Title: CTHT_0043990 (Mitochondrial Rho GTPase) in Chaetomium thermophilum

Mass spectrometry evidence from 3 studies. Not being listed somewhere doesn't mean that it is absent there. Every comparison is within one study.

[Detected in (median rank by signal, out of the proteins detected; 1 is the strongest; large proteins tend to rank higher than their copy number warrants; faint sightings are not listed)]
  mycelium — rank 2500 of 3700 (1 study)
  cultured cells — rank 3500 of 5000 (1 study)

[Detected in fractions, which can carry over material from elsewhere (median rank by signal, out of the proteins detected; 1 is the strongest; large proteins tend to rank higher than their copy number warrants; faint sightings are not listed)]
  cultured cells, high-molecular-weight SEC fractions — rank 630 of 3000 (1 study)